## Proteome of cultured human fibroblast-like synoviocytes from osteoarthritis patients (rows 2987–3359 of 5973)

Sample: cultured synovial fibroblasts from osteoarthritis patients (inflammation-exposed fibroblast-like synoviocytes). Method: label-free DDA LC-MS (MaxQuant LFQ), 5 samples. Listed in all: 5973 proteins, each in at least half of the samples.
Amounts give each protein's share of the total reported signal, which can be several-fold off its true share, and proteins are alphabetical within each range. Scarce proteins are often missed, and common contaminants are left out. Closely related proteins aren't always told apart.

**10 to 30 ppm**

| Gene name | Accession | Description |
| --- | --- | --- |
| AAAS | Q9NRG9 | Aladin |
| AASDHPPT | Q9NRN7 | L-aminoadipate-semialdehyde dehydrogenase-phosphopantetheinyl transferase |
| ABCB6 | Q9NP58 | ATP-binding cassette sub-family B member 6 |
| ABCB7 | O75027 | Iron-sulfur clusters transporter ABCB7, mitochondrial |
| ABHD11 | Q8NFV4 | sn-1-specific diacylglycerol lipase ABHD11 |
| ABHD12 | Q8N2K0 | Lysophosphatidylserine lipase ABHD12 |
| ACAN | P16112 | Aggrecan core protein |
| ACOT13 | Q9NPJ3 | Acyl-coenzyme A thioesterase 13 |
| ACOX2 | Q99424 | Peroxisomal acyl-coenzyme A oxidase 2 |
| ACSF3 | Q4G176 | Malonate--CoA ligase ACSF3, mitochondrial |
| ADARB1 | P78563 | Double-stranded RNA-specific editase 1 |
| ADO | Q96SZ5 | 2-aminoethanethiol dioxygenase |
| AGTRAP | Q6RW13 | Type-1 angiotensin II receptor-associated protein |
| AMACR | Q9UHK6 | Alpha-methylacyl-CoA racemase |
| ANGPTL2 | Q9UKU9 | Angiopoietin-related protein 2 |
| ARHGAP12 | Q8IWW6 | Rho GTPase-activating protein 12 |
| ARHGAP29 | Q52LW3 | Rho GTPase-activating protein 29 |
| ARHGAP5 | Q13017 | Rho GTPase-activating protein 5 |
| ARHGEF12 | Q9NZN5 | Rho guanine nucleotide exchange factor 12 |
| ARMC1 | Q9NVT9 | Armadillo repeat-containing protein 1 |
| ARPIN | Q7Z6K5 | Arpin |
| ASCC2 | Q9H1I8 | Activating signal cointegrator 1 complex subunit 2 |
| ATE1 | O95260 | Arginyl-tRNA--protein transferase 1 |
| ATP11C | Q8NB49 | Phospholipid-transporting ATPase IG |
| ATP6AP1 | Q15904 | V-type proton ATPase subunit S1 |
| ATP6AP2 | O75787 | Renin receptor |
| ATP6V0C | P27449 | V-type proton ATPase 16 kDa proteolipid subunit c |
| BAG1 | Q99933 | BAG family molecular chaperone regulator 1 |
| BAZ1B | Q9UIG0 | Tyrosine-protein kinase BAZ1B |
| BCKDK | O14874 | Branched-chain alpha-ketoacid dehydrogenase kinase |
| BCS1L | Q9Y276 | Mitochondrial chaperone BCS1 |
| BECN1 | Q14457 | Beclin-1 |
| BLOC1S2 | Q6QNY1 | Biogenesis of lysosome-related organelles complex 1 subunit 2 |
| BLOC1S4 | Q9NUP1 | Biogenesis of lysosome-related organelles complex 1 subunit 4 |
| BOP1 | Q14137 | Ribosome biogenesis protein BOP1 |
| BPHL | Q86WA6 | Serine hydrolase BPHL |
| BPNT2 | Q9NX62 | Golgi-resident adenosine 3',5'-bisphosphate 3'-phosphatase |
| BRIX1 | Q8TDN6 | Ribosome biogenesis protein BRX1 homolog |
| C12orf57 | Q99622 | Protein C10 |
| C19orf25 | Q9UFG5 | UPF0449 protein C19orf25 |
| C2CD5 | Q86YS7 | C2 domain-containing protein 5 |
| C3 | P01024 | Complement C3 |
| CA5B | Q9Y2D0 | Carbonic anhydrase 5B, mitochondrial |
| CAB39L | Q9H9S4 | Calcium-binding protein 39-like |
| CADM1 | Q9BY67 | Cell adhesion molecule 1 |
| CASP1 | P29466 | Caspase-1 |
| CASP4 | P49662 | Caspase-4 |
| CCDC25 | Q86WR0 | Coiled-coil domain-containing protein 25 |
| CCDC71L | Q8N9Z2 | Coiled-coil domain-containing protein 71L |
| CCNT1 | O60563 | Cyclin-T1 |
| CCPG1 | Q9ULG6 | Cell cycle progression protein 1 |
| CD34 | P28906 | Hematopoietic progenitor cell antigen CD34 |
| CDC16 | Q13042 | Cell division cycle protein 16 homolog |
| CDC42EP2 | O14613 | Cdc42 effector protein 2 |
| CDK5 | Q00535 | Cyclin-dependent kinase 5 |
| CDK6 | Q00534 | Cyclin-dependent kinase 6 |
| CEPT1 | Q9Y6K0 | Choline/ethanolaminephosphotransferase 1 |
| CHCHD6 | Q9BRQ6 | MICOS complex subunit MIC25 |
| CLASP2 | O75122 | CLIP-associating protein 2 |
| CLEC16A | Q2KHT3 | Protein CLEC16A |
| CLMP | Q9H6B4 | CXADR-like membrane protein |
| CLN5 | A0A1B0GWI2 | Bis(monoacylglycero)phosphate synthase CLN5 |
| CLPB | Q9H078 | Mitochondrial disaggregase |
| CLPX | O76031 | ATP-dependent clpX-like chaperone, mitochondrial |
| CLU | P10909 | Clusterin |
| CNN1 | P51911 | Calponin-1 |
| COG2 | Q14746 | Conserved oligomeric Golgi complex subunit 2 |
| COG3 | Q96JB2 | Conserved oligomeric Golgi complex subunit 3 |
| COG4 | Q9H9E3 | Conserved oligomeric Golgi complex subunit 4 |
| COMMD10 | Q9Y6G5 | COMM domain-containing protein 10 |
| CRADD | P78560 | Death domain-containing protein CRADD |
| CREB1/CREM | P16220 | Cyclic AMP-responsive element-binding protein 1 |
| CST3 | P01034 | Cystatin-C |
| CSTF2T | Q9H0L4 | Cleavage stimulation factor subunit 2 tau variant |
| CSTF3 | Q12996 | Cleavage stimulation factor subunit 3 |
| CTBP2 | P56545 | C-terminal-binding protein 2 |
| CTPS2 | Q9NRF8 | CTP synthase 2 |
| CTSC | P53634 | Dipeptidyl peptidase 1 |
| CTSK | P43235 | Cathepsin K |
| CYP2U1 | Q7Z449 | Cytochrome P450 2U1 |
| CYRIA | Q9H0Q0 | CYFIP-related Rac1 interactor A |
| DAPK1 | P53355 | Death-associated protein kinase 1 |
| DBR1 | Q9UK59 | Lariat debranching enzyme |
| DCPS | Q96C86 | m7GpppX diphosphatase |
| DCTN5 | Q9BTE1 | Dynactin subunit 5 |
| DCUN1D3 | Q8IWE4 | DCN1-like protein 3 |
| DDB2 | Q92466 | DNA damage-binding protein 2 |
| DDI2 | Q5TDH0 | Protein DDI1 homolog 2 |
| DDX24 | Q9GZR7 | ATP-dependent RNA helicase DDX24 |
| DDX27 | Q96GQ7 | Probable ATP-dependent RNA helicase DDX27 |
| DHCR7 | Q9UBM7 | 7-dehydrocholesterol reductase |
| DHRS4/DHRS4L2 | Q9BTZ2 | Dehydrogenase/reductase SDR family member 4 |
| DHX8 | Q14562 | ATP-dependent RNA helicase DHX8 |
| DIP2B | Q9P265 | Disco-interacting protein 2 homolog B |
| DLGAP4 | Q9Y2H0 | Disks large-associated protein 4 |
| DNAAF5 | Q86Y56 | Dynein axonemal assembly factor 5 |
| DNAJC2 | Q99543 | DnaJ homolog subfamily C member 2 |
| DRAP1 | Q14919 | Dr1-associated corepressor |
| DSC2 | Q02487 | Desmocollin-2 |
| DUSP3 | P51452 | Dual specificity protein phosphatase 3 |
| DYNLT3 | P51808 | Dynein light chain Tctex-type 3 |
| EFNB1 | P98172 | Ephrin-B1 |
| EMC3 | Q9P0I2 | ER membrane protein complex subunit 3 |
| ENTPD1 | P49961 | Ectonucleoside triphosphate diphosphohydrolase 1 |
| FAF1 | Q9UNN5 | FAS-associated factor 1 |
| FAM120C | Q9NX05 | Constitutive coactivator of PPAR-gamma-like protein 2 |
| FAM136A | Q96C01 | Protein FAM136A |
| FBLL1 | A6NHQ2 | RNA 2'-O-methyltransferase FBLL1 |
| FIBP | O43427 | Acidic fibroblast growth factor intracellular-binding protein |
| FMR1 | Q06787 | Fragile X messenger ribonucleoprotein 1 |
| FNTB | P49356 | Protein farnesyltransferase subunit beta |
| FUT11 | Q495W5 | GDP-fucose protein O-fucosyltransferase 4 |
| GADD45GIP1 | Q8TAE8 | Large ribosomal subunit protein mL64 |
| GGCT | O75223 | Gamma-glutamylcyclotransferase |
| GGPS1 | O95749 | Geranylgeranyl pyrophosphate synthase |
| GIT1 | Q9Y2X7 | ARF GTPase-activating protein GIT1 |
| GOLM2 | Q6P4E1 | Protein GOLM2 |
| GPHN | Q9NQX3 | Gephyrin |
| GRWD1 | Q9BQ67 | Glutamate-rich WD repeat-containing protein 1 |
| GSTZ1 | O43708 | Maleylacetoacetate isomerase |
| GTPBP1 | O00178 | GTP-binding protein 1 |
| HDAC6 | Q9UBN7 | Protein deacetylase HDAC6 |
| HDDC3 | Q8N4P3 | Guanosine-3',5'-bis(diphosphate) 3'-pyrophosphohydrolase MESH1 |
| HDHD5 | Q9BXW7 | Haloacid dehalogenase-like hydrolase domain-containing 5 |
| HEATR5B | Q9P2D3 | HEAT repeat-containing protein 5B |
| HIGD2A | Q9BW72 | HIG1 domain family member 2A, mitochondrial |
| HINT3 | Q9NQE9 | Adenosine 5'-monophosphoramidase HINT3 |
| HNRNPLL | Q8WVV9 | Heterogeneous nuclear ribonucleoprotein L-like |
| HSPBP1 | Q9NZL4 | Hsp70-binding protein 1 |
| HTRA2 | O43464 | Serine protease HTRA2, mitochondrial |
| IDH3G | P51553 | Isocitrate dehydrogenase [NAD] subunit gamma, mitochondrial |
| IFIT3 | O14879 | Interferon-induced protein with tetratricopeptide repeats 3 |
| IKBKB | O14920 | Inhibitor of nuclear factor kappa-B kinase subunit beta |
| IKBKG | Q9Y6K9 | NF-kappa-B essential modulator |
| IMPDH1 | P20839 | Inosine-5'-monophosphate dehydrogenase 1 |
| INPP1 | P49441 | Inositol polyphosphate 1-phosphatase |
| INPPL1 | O15357 | Phosphatidylinositol 3,4,5-trisphosphate 5-phosphatase 2 |
| IQSEC1 | Q6DN90 | IQ motif and SEC7 domain-containing protein 1 |
| IQSEC2 | Q5JU85 | IQ motif and SEC7 domain-containing protein 2 |
| ISOC1 | Q96CN7 | Isochorismatase domain-containing protein 1 |
| ISYNA1 | Q9NPH2 | Inositol-3-phosphate synthase 1 |
| ITGB2 | P05107 | Integrin beta-2 |
| IWS1 | Q96ST2 | Protein IWS1 homolog |
| JPT1 | Q9UK76 | Jupiter microtubule associated homolog 1 |
| JPT2 | Q9H910 | Jupiter microtubule associated homolog 2 |
| KANK1 | Q14678 | KN motif and ankyrin repeat domain-containing protein 1 |
| KCNMA1 | Q12791 | Calcium-activated potassium channel subunit alpha-1 |
| KIDINS220 | Q9ULH0 | Kinase D-interacting substrate of 220 kDa |
| KIF13A | Q9H1H9 | Kinesin-like protein KIF13A |
| KIF1C | O43896 | Kinesin-like protein KIF1C |
| KIFAP3 | Q92845 | Kinesin-associated protein 3 |
| KNTC1 | P50748 | Kinetochore-associated protein 1 |
| LAMTOR4 | Q0VGL1 | Ragulator complex protein LAMTOR4 |
| LIMD1 | Q9UGP4 | LIM domain-containing protein 1 |
| LIPA | P38571 | Lysosomal acid lipase/cholesteryl ester hydrolase |
| LPAR1 | Q92633 | Lysophosphatidic acid receptor 1 |
| LRBA | P50851 | Lipopolysaccharide-responsive and beige-like anchor protein |
| LRSAM1 | Q6UWE0 | E3 ubiquitin-protein ligase LRSAM1 |
| LSM14A | Q8ND56 | Protein LSM14 homolog A |
| LSM2 | Q9Y333 | U6 snRNA-associated Sm-like protein LSm2 |
| LSM5 | Q9Y4Y9 | U6 snRNA-associated Sm-like protein LSm5 |
| M6PR | P20645 | Cation-dependent mannose-6-phosphate receptor |
| MAN1A1 | P33908 | Mannosyl-oligosaccharide 1,2-alpha-mannosidase IA |
| MAN2A1 | Q16706 | Alpha-mannosidase 2 |
| MAP4K5 | Q9Y4K4 | Mitogen-activated protein kinase kinase kinase kinase 5 |
| MAPK9 | P45984 | Mitogen-activated protein kinase 9 |
| MELTF | P08582 | Melanotransferrin |
| MGAT1 | P26572 | Alpha-1,3-mannosyl-glycoprotein 2-beta-N-acetylglucosaminyltransferase |
| MGMT | P16455 | Methylated-DNA--protein-cysteine methyltransferase |
| MICOS10 | Q5TGZ0 | MICOS complex subunit MIC10 |
| MINK1 | Q8N4C8 | Misshapen-like kinase 1 |
| MINPP1 | Q9UNW1 | Multiple inositol polyphosphate phosphatase 1 |
| MROH1 | Q8NDA8 | Maestro heat-like repeat-containing protein family member 1 |
| MRPL11 | Q9Y3B7 | Large ribosomal subunit protein uL11m |
| MRPL19 | P49406 | Large ribosomal subunit protein bL19m |
| MRPL23 | Q16540 | Large ribosomal subunit protein uL23m |
| MRPL24 | Q96A35 | Large ribosomal subunit protein uL24m |
| MRPL28 | Q13084 | Large ribosomal subunit protein bL28m |
| MRPL41 | Q8IXM3 | Large ribosomal subunit protein mL41 |
| MRPL43 | Q8N983 | Large ribosomal subunit protein mL43 |
| MRPL45 | Q9BRJ2 | Large ribosomal subunit protein mL45 |
| MRPL47 | Q9HD33 | Large ribosomal subunit protein uL29m |
| MRPL9 | Q9BYD2 | Large ribosomal subunit protein bL9m |
| MRPS14 | O60783 | Small ribosomal subunit protein uS14m |
| MRPS6 | P82932 | Small ribosomal subunit protein bS6m |
| MRPS9 | P82933 | Small ribosomal subunit protein uS9m |
| MSRB2 | Q9Y3D2 | Methionine-R-sulfoxide reductase B2, mitochondrial |
| MT-ND1 | P03886 | NADH-ubiquinone oxidoreductase chain 1 |
| MTARC2 | Q969Z3 | Mitochondrial amidoxime reducing component 2 |
| MTHFD2 | P13995 | Bifunctional methylenetetrahydrofolate dehydrogenase/cyclohydrolase, mitochondrial |
| MTURN | Q8N3F0 | Maturin |
| MTX1 | Q13505 | Metaxin-1 |
| MVD | P53602 | Diphosphomevalonate decarboxylase |
| MYD88 | Q99836 | Myeloid differentiation primary response protein MyD88 |
| NAA25 | Q14CX7 | N-alpha-acetyltransferase 25, NatB auxiliary subunit |
| NAA50 | Q9GZZ1 | N-alpha-acetyltransferase 50 |
| NCOA7 | Q8NI08 | Nuclear receptor coactivator 7 |
| NCS1 | P62166 | Neuronal calcium sensor 1 |
| NDE1 | Q9NXR1 | Nuclear distribution protein nudE homolog 1 |
| NDUFA3 | O95167 | NADH dehydrogenase [ubiquinone] 1 alpha subcomplex subunit 3 |
| NDUFA6 | P56556 | NADH dehydrogenase [ubiquinone] 1 alpha subcomplex subunit 6 |
| NDUFA7 | O95182 | NADH dehydrogenase [ubiquinone] 1 alpha subcomplex subunit 7 |
| NDUFB6 | O95139 | NADH dehydrogenase [ubiquinone] 1 beta subcomplex subunit 6 |
| NDUFB7 | P17568 | NADH dehydrogenase [ubiquinone] 1 beta subcomplex subunit 7 |
| NDUFB8 | O95169 | NADH dehydrogenase [ubiquinone] 1 beta subcomplex subunit 8, mitochondrial |
| NDUFS7 | O75251 | NADH dehydrogenase [ubiquinone] iron-sulfur protein 7, mitochondrial |
| NECTIN2 | Q92692 | Nectin-2 |
| NEDD4 | P46934 | E3 ubiquitin-protein ligase NEDD4 |
| NELFB | Q8WX92 | Negative elongation factor B |
| NFKB2 | Q00653 | Nuclear factor NF-kappa-B p100 subunit |
| NME6 | O75414 | Nucleoside diphosphate kinase 6 |
| NMNAT1 | Q9HAN9 | Nicotinamide/nicotinic acid mononucleotide adenylyltransferase 1 |
| NPR2 | P20594 | Atrial natriuretic peptide receptor 2 |
| NPR3 | P17342 | Atrial natriuretic peptide receptor 3 |
| NT5DC2 | Q9H857 | 5'-nucleotidase domain-containing protein 2 |
| NUCKS1 | Q9H1E3 | Nuclear ubiquitous casein and cyclin-dependent kinase substrate 1 |
| NUDT2 | P50583 | Bis(5'-nucleosyl)-tetraphosphatase [asymmetrical] |
| NXN | Q6DKJ4 | Nucleoredoxin |
| ODR4 | Q5SWX8 | Protein odr-4 homolog |
| OGFR | Q9NZT2 | Opioid growth factor receptor |
| OSBPL10 | Q9BXB5 | Oxysterol-binding protein-related protein 10 |
| OSBPL5 | Q9H0X9 | Oxysterol-binding protein-related protein 5 |
| OSMR | Q99650 | Oncostatin-M-specific receptor subunit beta |
| OTULIN | Q96BN8 | Ubiquitin thioesterase otulin |
| OXA1L | Q15070 | Mitochondrial inner membrane protein OXA1L |
| PAFAH1B3 | Q15102 | Platelet-activating factor acetylhydrolase IB subunit alpha1 |
| PANK4 | Q9NVE7 | 4'-phosphopantetheine phosphatase |
| PCDHGC3 | Q9UN70 | Protocadherin gamma-C3 |
| PDCL3 | Q9H2J4 | Phosducin-like protein 3 |
| PELO | Q9BRX2 | Protein pelota homolog |
| PEX11B | O96011 | Peroxisomal membrane protein 11B |
| PEX14 | O75381 | Peroxisomal membrane protein PEX14 |
| PEX19/DCAF8 | P40855 | Peroxisomal biogenesis factor 19 |
| PEX5 | P50542 | Peroxisomal targeting signal 1 receptor |
| PFDN4 | Q9NQP4 | Prefoldin subunit 4 |
| PGAM5 | Q96HS1 | Serine/threonine-protein phosphatase PGAM5, mitochondrial |
| PHF5A | Q7RTV0 | PHD finger-like domain-containing protein 5A |
| PHIP | Q8WWQ0 | PH-interacting protein |
| PIEZO1 | Q92508 | Piezo-type mechanosensitive ion channel component 1 |
| PIN4 | Q9Y237 | Peptidyl-prolyl cis-trans isomerase NIMA-interacting 4 |
| PKN1 | Q16512 | Serine/threonine-protein kinase N1 |
| PLEKHA5 | Q9HAU0 | Pleckstrin homology domain-containing family A member 5 |
| PODN | Q7Z5L7 | Podocan |
| POGLUT2 | Q6UW63 | Protein O-glucosyltransferase 2 |
| POLDIP3 | Q9BY77 | Polymerase delta-interacting protein 3 |
| POLR2A | P24928 | DNA-directed RNA polymerase II subunit RPB1 |
| PPIP5K2 | O43314 | Inositol hexakisphosphate and diphosphoinositol-pentakisphosphate kinase 2 |
| PPM1B | O75688 | Protein phosphatase 1B |
| PPOX | P50336 | Protoporphyrinogen oxidase |
| PPP3CB | P16298 | Serine/threonine-protein phosphatase 2B catalytic subunit beta isoform |
| PPP6R1 | Q9UPN7 | Serine/threonine-protein phosphatase 6 regulatory subunit 1 |
| PPP6R2 | O75170 | Serine/threonine-protein phosphatase 6 regulatory subunit 2 |
| PSPH | P78330 | Phosphoserine phosphatase |
| PTGR2 | Q8N8N7 | Prostaglandin reductase 2 |
| PTPN1 | P18031 | Tyrosine-protein phosphatase non-receptor type 1 |
| PTPRG | P23470 | Receptor-type tyrosine-protein phosphatase gamma |
| PXDN | Q92626 | Peroxidasin homolog |
| RAB31 | Q13636 | Ras-related protein Rab-31 |
| RAB32 | Q13637 | Ras-related protein Rab-32 |
| RANBP9 | Q96S59 | Ran-binding protein 9 |
| RBSN | Q9H1K0 | Rabenosyn-5 |
| RCC2 | Q9P258 | Protein RCC2 |
| RDH13 | Q8NBN7 | Retinol dehydrogenase 13 |
| RETREG3 | Q86VR2 | Reticulophagy regulator 3 |
| RHOT1 | Q8IXI2 | Mitochondrial Rho GTPase 1 |
| RHOT2 | Q8IXI1 | Mitochondrial Rho GTPase 2 |
| RIMOC1 | A6NDU8 | RAB7A-interacting MON1-CCZ1 complex subunit 1 |
| RINT1 | Q6NUQ1 | RAD50-interacting protein 1 |
| RLIG1 | Q8N999 | RNA ligase 1 |
| RMC1 | Q96DM3 | Regulator of MON1-CCZ1 complex |
| RMDN2 | Q96LZ7 | Regulator of microtubule dynamics protein 2 |
| RPGRIP1 | Q96KN7 | X-linked retinitis pigmentosa GTPase regulator-interacting protein 1 |
| RPL26L1 | Q9UNX3 | Ribosomal protein uL24-like |
| RPTOR | Q8N122 | Regulatory-associated protein of mTOR |
| SCAF8 | Q9UPN6 | SR-related and CTD-associated factor 8 |
| SDF2 | Q99470 | Stromal cell-derived factor 2 |
| SELENOM | Q8WWX9 | Selenoprotein M |
| SEPTIN6 | Q14141 | Septin-6 |
| SERPINB9 | P50453 | Serpin B9 |
| SESTD1 | Q86VW0 | SEC14 domain and spectrin repeat-containing protein 1 |
| SF3B5 | Q9BWJ5 | Splicing factor 3B subunit 5 |
| SFRP1 | Q8N474 | Secreted frizzled-related protein 1 |
| SFRP4 | Q6FHJ7 | Secreted frizzled-related protein 4 |
| SGCE | E9PEH6 | Epsilon-sarcoglycan |
| SGTB | Q96EQ0 | Small glutamine-rich tetratricopeptide repeat-containing protein beta |
| SHOC2 | Q9UQ13 | Leucine-rich repeat protein SHOC-2 |
| SHPK | Q9UHJ6 | Sedoheptulokinase |
| SIRT2 | Q8IXJ6 | NAD-dependent protein deacetylase sirtuin-2 |
| SLAIN2 | Q9P270 | SLAIN motif-containing protein 2 |
| SLC17A5 | Q9NRA2 | Sialin |
| SLC20A2 | Q08357 | Sodium-dependent phosphate transporter 2 |
| SLC2A1 | P11166 | Solute carrier family 2, facilitated glucose transporter member 1 |
| SLC30A1 | Q9Y6M5 | Proton-coupled zinc antiporter SLC30A1 |
| SLC35F6 | Q8N357 | Solute carrier family 35 member F6 |
| SLC38A2 | Q96QD8 | Sodium-coupled neutral amino acid symporter 2 |
| SLC39A14 | Q15043 | Metal cation symporter ZIP14 |
| SMG9 | Q9H0W8 | Nonsense-mediated mRNA decay factor SMG9 |
| SMYD5 | Q6GMV2 | Protein-lysine N-trimethyltransferase SMYD5 |
| SNF8 | Q96H20 | Vacuolar-sorting protein SNF8 |
| SPATA13 | Q96N96 | Spermatogenesis-associated protein 13 |
| SPATA18 | Q8TC71 | Mitochondria-eating protein |
| SRSF6 | Q13247 | Serine/arginine-rich splicing factor 6 |
| SSPN | Q14714 | Sarcospan |
| ST3GAL4 | Q11206 | CMP-N-acetylneuraminate-beta-galactosamide-alpha-2,3-sialyltransferase 4 |
| STAMBP | O95630 | STAM-binding protein |
| STK17B | O94768 | Serine/threonine-protein kinase 17B |
| STRIP1 | Q5VSL9 | Striatin-interacting protein 1 |
| STX18 | Q9P2W9 | Syntaxin-18 |
| STX5 | Q13190 | Syntaxin-5 |
| SUPT5H | O00267 | Transcription elongation factor SPT5 |
| SURF6 | O75683 | Surfeit locus protein 6 |
| SYNJ2BP-COX16 | A0A087WYV9 | Cytochrome c oxidase assembly protein COX16 homolog, mitochondrial |
| TAP2 | Q03519 | Antigen peptide transporter 2 |
| TBC1D2B | Q9UPU7 | TBC1 domain family member 2B |
| TBC1D4 | O60343 | TBC1 domain family member 4 |
| TBCC | Q15814 | Tubulin-specific chaperone C |
| TCEAL4 | Q96EI5 | Transcription elongation factor A protein-like 4 |
| TCF25 | Q9BQ70 | Ribosome quality control complex subunit TCF25 |
| TCP11L1 | Q9NUJ3 | T-complex protein 11-like protein 1 |
| TEP1 | Q99973 | Telomerase protein component 1 |
| TEX264 | Q9Y6I9 | Testis-expressed protein 264 |
| THTPA | Q9BU02 | Thiamine-triphosphatase |
| THUMPD3 | Q9BV44 | tRNA (guanine(6)-N(2))-methyltransferase THUMP3 |
| TK2 | O00142 | Thymidine kinase 2, mitochondrial |
| TMEM11 | P17152 | Transmembrane protein 11, mitochondrial |
| TMEM192 | Q8IY95 | Transmembrane protein 192 |
| TMEM230 | Q96A57 | Transmembrane protein 230 |
| TMEM256 | Q8N2U0 | Transmembrane protein 256 |
| TMF1 | P82094 | TATA element modulatory factor |
| TNFAIP8L3 | Q5GJ75 | Tumor necrosis factor alpha-induced protein 8-like protein 3 |
| TOMM20 | Q15388 | Mitochondrial import receptor subunit TOM20 homolog |
| TOMM34 | Q15785 | Mitochondrial import receptor subunit TOM34 |
| TOMM6 | Q96B49 | Mitochondrial import receptor subunit TOM6 homolog |
| TRAPPC12 | Q8WVT3 | Trafficking protein particle complex subunit 12 |
| TRAPPC3 | O43617 | Trafficking protein particle complex subunit 3 |
| TRAPPC6B | Q86SZ2 | Trafficking protein particle complex subunit 6B |
| TRIM3 | O75382 | Tripartite motif-containing protein 3 |
| TRIM32 | Q13049 | E3 ubiquitin-protein ligase TRIM32 |
| TRIP4 | Q15650 | Activating signal cointegrator 1 |
| TSC2 | P49815 | Tuberin |
| TSPAN6 | O43657 | Tetraspanin-6 |
| TUBAL3 | A6NHL2 | Tubulin alpha chain-like 3 |
| TXNDC9 | O14530 | Thioredoxin domain-containing protein 9 |
| UBE2F | Q969M7 | NEDD8-conjugating enzyme UBE2F |
| UBE2O | Q9C0C9 | (E3-independent) E2 ubiquitin-conjugating enzyme |
| UBE2V2 | Q15819 | Ubiquitin-conjugating enzyme E2 variant 2 |
| UBE4B | O95155 | Ubiquitin conjugation factor E4 B |
| UBL4A | P11441 | Ubiquitin-like protein 4A |
| UBL5 | Q9BZL1 | Ubiquitin-like protein 5 |
| UBXN7 | O94888 | UBX domain-containing protein 7 |
| UNK | Q9C0B0 | RING finger protein unkempt homolog |
| UPF2 | Q9HAU5 | Regulator of nonsense transcripts 2 |
| URM1 | Q9BTM9 | Ubiquitin-related modifier 1 |
| USE1 | Q9NZ43 | Vesicle transport protein USE1 |
| USP10 | Q14694 | Ubiquitin carboxyl-terminal hydrolase 10 |
| USP4 | Q13107 | Ubiquitin carboxyl-terminal hydrolase 4 |
| USP8 | P40818 | Ubiquitin carboxyl-terminal hydrolase 8 |
| VAMP7 | P51809 | Vesicle-associated membrane protein 7 |
| VPS50 | Q96JG6 | Syndetin |
| VWA8 | A3KMH1 | von Willebrand factor A domain-containing protein 8 |
| WAPL | Q7Z5K2 | Wings apart-like protein homolog |
| WBP11 | Q9Y2W2 | WW domain-binding protein 11 |
| WDR43 | Q15061 | WD repeat-containing protein 43 |
| XPC | Q01831 | DNA repair protein complementing XP-C cells |
| XRN1 | Q8IZH2 | 5'-3' exoribonuclease 1 |
| YTHDF2 | Q9Y5A9 | YTH domain-containing family protein 2 |
| ZC2HC1A | Q96GY0 | Zinc finger C2HC domain-containing protein 1A |
| ZC3H4 | Q9UPT8 | Zinc finger CCCH domain-containing protein 4 |
| ZFP36L2 | P47974 | mRNA decay activator protein ZFP36L2 |
| ZFYVE16 | Q7Z3T8 | Zinc finger FYVE domain-containing protein 16 |
| ZNF326 | Q5BKZ1 | DBIRD complex subunit ZNF326 |
| ZNRD2 | O60232 | Protein ZNRD2 |
| ZPR1 | O75312 | Zinc finger protein ZPR1 |